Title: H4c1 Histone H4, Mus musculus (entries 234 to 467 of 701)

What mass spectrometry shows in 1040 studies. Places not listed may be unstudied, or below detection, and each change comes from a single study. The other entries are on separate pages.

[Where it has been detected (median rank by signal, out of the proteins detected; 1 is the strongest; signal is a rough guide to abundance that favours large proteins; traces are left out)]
- brown adipose tissue: no. 35 of 4300 (11 studies, middle half 14 to 67)
- aorta: no. 28 of 2800 (6 studies, 2 to 53)
- RIL-175 cells: no. 24 of 1900 (1 study)
- olfactory bulb: no. 32 of 3200 (2 studies, 14 to 49)
- C2C12 myotubes: no. 36 of 3700 (4 studies, 2 to 320)
- cornea (Mus musculus with Homo sapiens): no. 17 of 830 (1 study)
- pericytes: no. 43 of 5000 (1 study)
- kidney abscess (Mus musculus with Staphylococcus aureus): no. 28 of 2100 (1 study)
- small intestine epithelium: no. 42 of 4200 (2 studies, 3 to 80)
- carotid artery: no. 11 of 300 (1 study)
- tear fluid: no. 24 of 1300 (2 studies, 20 to 27)
- iKras PDAC cells: no. 47 of 5100 (1 study)
- E0771 cells: no. 54 of 6000 (1 study)
- middle cerebral artery: no. 24 of 1100 (1 study)
- hypothalamus: no. 44 of 3600 (10 studies, middle half 26 to 59)
- adult worm (Schistosoma mansoni with Mus musculus): no. 28 of 1300 (1 study)
- spinal cord neural stem cells: no. 58 of 5400 (1 study)
- spinal cord: no. 47 of 3300 (6 studies, 10 to 79)
- granulosa cells: no. 47 of 3200 (1 study)
- skeletal muscle fibers: no. 32 of 1500 (3 studies, 21 to 240)
- muscle satellite cells: no. 45 of 2700 (1 study)
- sublingual gland: no. 56 of 3900 (1 study)
- motor cortex: no. 41 of 2100 (1 study)
- NCU10K cells: no. 56 of 3600 (1 study)
- B16 cells: no. 70 of 5600 (1 study)
- cerebral cortex: no. 64 of 4400 (16 studies, middle half 41 to 180)
- intestine: no. 75 of 6000 (4 studies, 2 to 240)
- heart infarct border zone: no. 52 of 2900 (1 study)
- lens: no. 55 of 3100 (2 studies, 30 to 80)
- forebrain: no. 69 of 4700 (2 studies, 7 to 130)
- mini-oocytes: no. 79 of 6000 (1 study)
- cardiac endothelial cells: no. 47 of 2100 (1 study)
- visceral adipose tissue: no. 82 of 6300 (2 studies, 14 to 150)
- periodontal ligament: no. 23 of 500 (1 study)
- pancreas: no. 32 of 960 (5 studies, 4 to 640)
- hepatocytes: no. 63 of 3600 (6 studies, 3 to 200)
- liver: no. 70 of 4400 (94 studies, middle half 23 to 240)
- synovial fluid: no. 48 of 2000 (1 study)
- subcutaneous adipose tissue: no. 92 of 6200 (2 studies, 13 to 170)
- urinary catheter (Mus musculus with Enterococcus faecalis): no. 14 of 140 (1 study)
- right atrium: no. 90 of 5500 (2 studies, 3 to 180)
- pancreatic beta cells: no. 66 of 2700 (2 studies, 2 to 130)
- gonadal white adipose tissue: no. 42 of 1000 (1 study)
- tibialis anterior muscle: no. 59 of 1900 (4 studies, 15 to 150)
- tendon: no. 60 of 1900 (2 studies, 26 to 93)
- skin fibroblasts: no. 100 of 5400 (1 study)
- type II pneumocytes: no. 58 of 1600 (1 study)
- rod photoreceptors: no. 47 of 1100 (1 study)
- brain: no. 98 of 4400 (44 studies, middle half 23 to 250)
- nucleus pulposus: no. 97 of 4300 (1 study)
- B16-F10 cells: no. 130 of 7400 (1 study)
- hepatocellular carcinoma tumor: no. 51 of 1100 (1 study)
- submandibular gland: no. 96 of 3900 (1 study)
- right ventricle: no. 110 of 4800 (4 studies, 9 to 860)
- MC3T3 cells: no. 35 of 480 (1 study)
- morula: no. 79 of 2400 (4 studies, 36 to 320)
- skeletal muscle: no. 88 of 3000 (16 studies, middle half 54 to 170)
- small mesenteric artery: no. 55 of 1100 (1 study)
- feces: no. 53 of 990 (1 study)
- kidney (Mus musculus with Mouse kidney parvovirus): no. 77 of 2100 (1 study)
- cochlea: no. 61 of 1300 (1 study)
- left ventricle: no. 120 of 4700 (6 studies, 13 to 640)
- soleus muscle: no. 92 of 2700 (9 studies, middle half 44 to 250)
- embryonic cerebral cortex: no. 140 of 6200 (2 studies, 120 to 160)
- triceps brachii muscle: no. 80 of 2000 (1 study)
- gastrocnemius muscle: no. 86 of 2300 (8 studies, middle half 66 to 100)
- heart: no. 110 of 3400 (38 studies, middle half 52 to 250)
- embryonic heart ventricle: no. 43 of 500 (1 study)
- hippocampus: no. 120 of 4000 (47 studies, middle half 44 to 270)
- quadriceps muscle: no. 110 of 3100 (3 studies, 85 to 220)
- late 2-cell embryo: no. 150 of 5200 (2 studies, 140 to 150)
- embryo head: no. 180 of 7400 (1 study)
- heart left ventricle: no. 110 of 2500 (8 studies, middle half 65 to 220)
- 8-cell embryo: no. 93 of 1900 (4 studies, 59 to 720)
- nucleus accumbens: no. 93 of 1700 (4 studies, 9 to 1200)
- striatum: no. 160 of 4600 (10 studies, middle half 38 to 270)
- sperm: no. 150 of 4200 (3 studies, 130 to 270)
- muscle-tendon junction: no. 140 of 3400 (1 study)
- epididymal white adipose tissue: no. 170 of 4600 (4 studies, 12 to 430)
- late 1-cell embryo: no. 180 of 5200 (2 studies)
- diaphragm: no. 200 of 6100 (1 study)
- cardiomyocytes: no. 100 of 1600 (4 studies, 54 to 140)
- immortalized macrophages: no. 150 of 3400 (2 studies, 1 to 300)
- caudate putamen: no. 100 of 1500 (1 study)
- ventral tegmental area: no. 150 of 3200 (1 study)
- ventral mesencephalon: no. 100 of 1500 (1 study)
- kidney cortex: no. 110 of 1700 (2 studies, 60 to 160)
- oocytes: no. 120 of 2000 (7 studies, 16 to 440)
- bronchoalveolar lavage fluid: no. 120 of 1900 (2 studies, 5 to 230)
- extensor digitorum longus muscle: no. 170 of 3400 (2 studies, 49 to 280)
- oral lavage: no. 42 of 200 (1 study)
- 4-cell embryo: no. 140 of 2000 (3 studies, 110 to 200)
- cortico-hippocampal neurons: no. 190 of 3800 (1 study)
- neocortex: no. 230 of 5100 (1 study)
- prefrontal cortex: no. 240 of 5600 (4 studies, 74 to 570)
- left atrium: no. 240 of 5300 (2 studies, 3 to 470)
- medial forebrain bundle: no. 130 of 1500 (1 study)
- cone photoreceptors: no. 110 of 1100 (1 study)
- brainstem: no. 240 of 5000 (2 studies, 7 to 470)
- germinal vesicle oocytes: no. 220 of 3800 (2 studies, 200 to 230)
- bEnd.3 cells: no. 260 of 5300 (2 studies, 23 to 500)
- kidney medullary cells: no. 240 of 4200 (1 study)
- midbrain: no. 260 of 5100 (1 study)
- MII oocytes: no. 270 of 5200 (3 studies, 210 to 480)
- brain interstitial fluid: no. 84 of 510 (1 study)
- muscle: no. 170 of 2200 (2 studies, 170 to 180)
- medial prefrontal cortex: no. 190 of 2400 (1 study)
- flexor digitorum brevis muscle: no. 160 of 1700 (1 study)
- nymph (Ixodes ricinus with Mus musculus): no. 86 of 470 (1 study)
- GT1-7 cells: no. 260 of 3700 (1 study)
- thalamus: no. 330 of 5200 (2 studies, 140 to 510)
- primary hepatocytes: no. 320 of 4900 (2 studies, 170 to 480)
- lung fibroblasts: no. 390 of 7100 (1 study)
- embryo: no. 350 of 5400 (2 studies, 6 to 700)
- Renca cells: no. 150 of 920 (1 study)
- 2-cell embryo: no. 210 of 1800 (2 studies, 150 to 270)
- metaphase II oocytes: no. 220 of 1600 (1 study)
- amniotic fluid: no. 130 of 530 (1 study)
- cortex: no. 300 of 2500 (5 studies, 46 to 500)
- cultured hippocampal neurons: no. 400 of 4400 (1 study)
- liver endothelial cells: no. 390 of 4100 (1 study)
- frontal cortex: no. 330 of 2800 (2 studies, 22 to 650)
- feces (microbial community with Mus musculus): no. 130 of 390 (2 studies, 63 to 200)
- cerebrospinal fluid: no. 320 of 1900 (3 studies, 220 to 1100)
- full-grown oocytes: no. 420 of 3200 (2 studies, 210 to 630)
- RAW264.7 cells (Mus musculus with Streptococcus suis): no. 400 of 2800 (1 study)
- C2C12 myoblasts: no. 320 of 1700 (1 study)
- mammary tumor cells: no. 420 of 2800 (2 studies, 1 to 850)
- blood plasma (Mus musculus with Candida albicans): no. 190 of 450 (1 study)
- podocytes: no. 660 of 5500 (2 studies, 5 to 1300)
- urine: no. 220 of 600 (6 studies, 57 to 340)
- lens fiber cells: no. 460 of 2300 (1 study)
- lacrimal gland: no. 420 of 1500 (1 study)
- ascites: no. 430 of 1500 (2 studies, 270 to 600)
- blood plasma: no. 320 of 760 (9 studies, middle half 200 to 530)
- reticulocytes: no. 510 of 1900 (1 study)
- rectus femoris muscle: no. 630 of 2700 (1 study)
- cortical astrocytes: no. 420 of 1200 (1 study)
- peripheral nerve: no. 670 of 2900 (1 study)
- renal proximal tubule cells: no. 570 of 2000 (1 study)
- 1-cell embryo: no. 580 of 2000 (2 studies, 210 to 950)
- corpus callosum: no. 1000 of 5100 (2 studies, 67 to 2000)
- cecal contents (microbial community with Mus musculus): no. 690 of 1800 (1 study)
- MPC3 cells: no. 880 of 2500 (1 study)
- dentate gyrus: no. 1100 of 3800 (2 studies, 26 to 2200)
- KPK cells: no. 1400 of 3700 (1 study)
- bloodstream-form parasites (Trypanosoma brucei brucei with Mus musculus): no. 1800 of 5300 (1 study)
- ML-1 cells: no. 2200 of 7000 (1 study)
- KP-1 cells: no. 1600 of 3600 (1 study)

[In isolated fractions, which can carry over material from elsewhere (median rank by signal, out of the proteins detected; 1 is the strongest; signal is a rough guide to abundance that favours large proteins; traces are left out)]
- brain microvessels, microvascular fragments: no. 1 of 9100 (1 study)
- bone marrow, membranes: no. 1 of 8500 (1 study)
- bone marrow, cytoplasm: no. 1 of 7300 (1 study)
- cortical neuron soma, soma: no. 1 of 5800 (1 study)
- pluripotent stem cells, chromatin: no. 1 of 5600 (1 study)
- stem cells, chromatin: no. 1 of 4300 (1 study)
- early differentiated embryonic stem cells, chromatin: no. 1 of 4200 (1 study)
- epiblast stem cells, chromatin: no. 1 of 4000 (1 study)
- embryonic stem cells, chromatin: no. 1 of 3400 (6 studies, 1 to 4)
- 4T1 cells, small extracellular vesicles: no. 1 of 3300 (2 studies)
- liver, pericentric heterochromatin: no. 1 of 2100 (1 study)
- dental epithelium, nucleus: no. 1 of 2000 (1 study)
- bone marrow neutrophils, neutrophil extracellular traps: no. 2 of 4600 (1 study)
- MIN6 cells, extracellular vesicles: no. 1 of 1100 (1 study)
- bone marrow neutrophils, neutrophil extracellular traps (Mus musculus with SFTS virus): no. 2 of 4200 (1 study)
- RAW264.7 cells, extracellular vesicles: no. 1 of 930 (1 study)
- Neuro-2a cells, insoluble fraction: no. 1 of 800 (1 study)
- RAW264.7 cells, exosomes: no. 1 of 790 (1 study)
- embryonic stem cells, acid-extracted histones: no. 1 of 720 (2 studies)
- pancreas, soluble fraction: no. 3 of 4000 (1 study)
- splenic dendritic cells, plasma membrane: no. 2 of 1400 (1 study)
- liver, extracellular vesicles: no. 2 of 1400 (1 study)
- primary hepatocytes, culture medium: no. 3 of 2900 (1 study)
- embryonic stem cells, mitotic chromosomes: no. 4 of 3100 (1 study)
- pancreatic cancer cell lines, culture medium: no. 2 of 650 (1 study)
- pachytene/diplotene/diakinesis spermatocytes, chromatin: no. 4 of 2000 (1 study)
- tail tendon, high salt/SDS extract: no. 3 of 1100 (1 study)
- retina outer nuclear layer, outer nuclear layer: no. 5 of 3200 (1 study)
- bone marrow c-Kit+ cells, culture medium: no. 3 of 1000 (1 study)
- GT1-7 cells, mitochondria: no. 6 of 3400 (1 study)
- brain, pericentric heterochromatin: no. 6 of 2800 (1 study)
- pancreas, extracellular matrix-enriched fraction: no. 4 of 1200 (1 study)
- T cells, extracellular vesicles: no. 3 of 620 (1 study)
- leptotene/zygotene spermatocytes, chromatin: no. 5 of 1700 (1 study)
- MC3T3-E1 cells, matrix vesicles: no. 5 of 1600 (1 study)
- sciatic nerve, myelin: no. 4 of 1000 (1 study)
- forebrain excitatory neurons, nucleus: no. 6 of 2100 (1 study)
- AML12 cells, extracellular vesicles: no. 2 of 240 (1 study)
- C2C12 cells, nucleus: no. 10 of 5800 (1 study)
- gonadal white adipocytes, culture medium: no. 11 of 6900 (1 study)
- GT1-7 cells, light organelle pellet: no. 8 of 3500 (1 study)
- primary neurons, culture medium: no. 3 of 470 (1 study)
- embryonic stem cells, nucleus: no. 11 of 4200 (3 studies, 1 to 120)
- lung, nuclear extract: no. 15 of 7400 (1 study)
- cortical cultures, culture medium (Mus musculus with Human alphaherpesvirus 1): no. 9 of 2600 (1 study)
- K7M2 cells, extracellular vesicles: no. 5 of 700 (1 study)
- mast cell intracellular traps, secretome: no. 4 of 440 (1 study)
- RAW264.7 cells, culture medium: no. 5 of 680 (1 study)
- small intestine, extracellular vesicles: no. 6 of 900 (1 study)
- embryonic fibroblasts, chromatin gradient fraction 4: no. 9 of 1900 (1 study)
- tail tendon, soluble fraction: no. 11 of 2600 (1 study)
- cortical cultures, culture medium: no. 11 of 2500 (1 study)
- Engelbreth-Holm-Swarm sarcoma, extracellular matrix: no. 9 of 1600 (1 study)
- cortical neurons, membranes: no. 11 of 1900 (1 study)
- dental epithelium, cytoplasm: no. 8 of 790 (1 study)
- splenic dendritic cells, intracellular compartment: no. 11 of 1500 (1 study)
- kidney, nuclear extract: no. 25 of 7200 (1 study)
- C2C12 cells, extracellular vesicles: no. 7 of 540 (1 study)
- T-cell blasts, exosomes: no. 17 of 3100 (1 study)
- Melan-a cells, culture medium: no. 9 of 850 (1 study)
- frontal cortex, synaptosomes: no. 17 of 3000 (1 study)
- lung, extracellular vesicles: no. 16 of 2600 (1 study)
- liver, membranes: no. 20 of 3500 (1 study)
- skeletal muscle, insoluble fraction: no. 15 of 1800 (1 study)
- RAW264.7 cells, phagosomes: no. 19 of 2800 (1 study)
- small intestinal epithelial cells, membranes: no. 30 of 6400 (1 study)
- intestinal organoids, mitochondria: no. 21 of 2700 (1 study)
- adipocytes, extracellular vesicles: no. 17 of 1800 (1 study)
- cultured cancer cell lines, extracellular vesicles: no. 15 of 1400 (1 study)
- brain, nucleus: no. 23 of 3100 (1 study)
- lung, insoluble fraction: no. 19 of 2000 (1 study)
- embryonic fibroblasts, chromatin gradient fraction 3: no. 14 of 990 (1 study)
- heart, amyloid fibrils: no. 8 of 310 (1 study)
- liver, nuclear extract: no. 37 of 6500 (1 study)
- spinal cord, insoluble fraction: no. 29 of 3800 (1 study)
- Tm1 cells, culture medium: no. 15 of 940 (1 study)
- cerebral cortex, synaptoneurosomes: no. 46 of 8600 (1 study)
- retina photoreceptor segments, photoreceptor segments: no. 30 of 3000 (1 study)
- iKras PDAC cells, OOPS organic phase: no. 29 of 2600 (1 study)
- cortical neuron neurites, neurites: no. 42 of 4500 (1 study)
- embryonic fibroblasts, chromatin gradient fraction 5: no. 15 of 570 (1 study)
- retina, membranes: no. 33 of 2600 (2 studies, 1 to 65)
- Matrigel, extracellular matrix: no. 14 of 460 (1 study)
- hepatic stellate cells, membranes: no. 41 of 3900 (1 study)
- B16-F1 cells, extracellular vesicles: no. 27 of 1500 (1 study)